At4g35785, RNA-binding (RRM/RBD/RNP motifs) family protein, Arabidopsis thaliana [AT4G35785]

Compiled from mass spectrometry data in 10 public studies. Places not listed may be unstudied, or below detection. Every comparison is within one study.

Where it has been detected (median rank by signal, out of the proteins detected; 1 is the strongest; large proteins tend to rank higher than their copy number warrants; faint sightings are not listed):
- root  no. 2300 of 5700 (2 studies, 2200 to 2400)
- seedling  no. 2800 of 6300 (3 studies, 2300 to 4700)
- whole plant  no. 3700 of 10000 (1 study)
- seed  no. 3700 of 7800 (1 study)

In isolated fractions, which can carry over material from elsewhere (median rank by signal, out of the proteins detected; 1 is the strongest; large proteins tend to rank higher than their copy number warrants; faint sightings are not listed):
- inflorescence, nuclei-enriched extract  no. 730 of 3200 (1 study)

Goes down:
- 150 mM NaCl for 2 days vs untreated, in Col-0 — seedlings of Arabidopsis thaliana Col-0 — 1.5× (n=3)

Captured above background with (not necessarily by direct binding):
- NRPD1-3xFLAG pull-down vs nrpd1-3 mutant without tag — anti-FLAG pull-downs from flowers of Arabidopsis thaliana — 3× (n=3)
- AtGRP7 RNA-bait pull-down vs empty beads — pull-downs with beads from nucleoplasmic protein extract of Arabidopsis thaliana — 2.5× (n=4)